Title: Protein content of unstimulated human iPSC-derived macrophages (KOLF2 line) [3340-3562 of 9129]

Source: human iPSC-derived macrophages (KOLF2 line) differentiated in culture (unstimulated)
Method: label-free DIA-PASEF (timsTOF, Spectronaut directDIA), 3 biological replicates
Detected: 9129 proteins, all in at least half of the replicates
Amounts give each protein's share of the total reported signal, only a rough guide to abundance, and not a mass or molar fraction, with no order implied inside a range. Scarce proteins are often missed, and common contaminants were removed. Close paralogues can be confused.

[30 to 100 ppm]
AAR2
ABCF3
ABLIM3
ACE
ADSL
ALDH1A3
AMPD2
ANO6
APBB1IP
ARHGAP12
ARL3
ATAD1
ATPAF1
BAG1
BAK1
BCS1L
BRI3BP
BTD
BTF3
BUD31
C3orf38
CAMK2D
CARS2
CASP8
CCDC88B
CD151
CD200R1
CD48
CDC42BPB
CDK5RAP1
CHCHD1
CHCHD7
CIB1
CISD1
COIL
COMMD5
COMMD7
COQ8A
CRLF3
CRLS1
CSNK1D
CSRP2
CWC27
CXCL10
CYLD
CYP27A1
DCTN4
DDX19B
DECR2
DENND11
DENND2B
DEPDC5
DGLUCY
DHX16
DHX36
DNAJC5
DNM3
DOCK1
DOCK7
DPF2
DPP9
DSE
DYSF
ECE1
ECSIT
EEFSEC
EFL1
EHMT1
EIF3G
ELP1
EML2
EPX
ETV6
EXOC3
FAM120A
FAM210A
FCHO2
FES
FXR1
GABARAPL2
GALNT7
GDAP1
GEMIN5
GMPS
GNAS
GOLGB1
GPD1
GSK3B
GTF2E2
GTPBP1
GTPBP6
H2AC20
HCFC1
HOMER3
HPS3
HYPK
IDH3G
INTS5
IRF3
ITPR1
KDSR
KPNA2
LCLAT1
LIMK1
LMBRD1
LRCH3
LRRC8A
LSM4
LSS
LTV1
MAGED1
MDC1
MEMO1
MIA2
MIA3
MMP9
MRPL14
MSH2
MSTO1
MTRES1
MYO1A
NCOA5
NDFIP1
NIN
NMD3
NME3
NUP188
NXN
OSBPL3
P3H3
PANK4
PAPSS2
PARS2
PCYT2
PDCL
PDS5B
PFKFB4
PIGS
PIP4K2C
PKN2
PLA2G4C
POGZ
POLDIP2
POLR1C
POP7
PPP1R14B
PPP1R8
PPP2R5E
PRKAA1
PRP4K
PRPS1
PSEN1
PSTPIP1
PTMS
PTPMT1
PTPN2
PURA
PWP2
PYCR3
QSOX2
RASA3
RBM15
RBM28
RBM33
RIF1
RILPL1
RPAP3
RPL19
RPS26
RPUSD3
RRP1
RRP12
RRP9
RSBN1
SART1
SCARB1
SCD
SEC11C
SEC14L2
SELENBP1
SLC11A2
SLC12A5
SLC35A4
SLC36A1
SLC37A1
SMARCAD1
STK3
STX5
SUMF2
SUPT6H
SYS1
TBC1D15
TFB2M
THOP1
THYN1
TMEM104
TMT1B
TOM1L2
TOMM5
TOR1A
TOR1B
TRAPPC5
TRIM36
TRIM69
TRIP11
TTLL12
TYK2
UBE2Z
UMPS
UPF2
UTP20
UTRN
VAMP7
VIRMA
VPS37C
WAPL
WDFY1
WDFY3
WDR7
ZFYVE26
ZMYM3
ZMYND8
ZNF706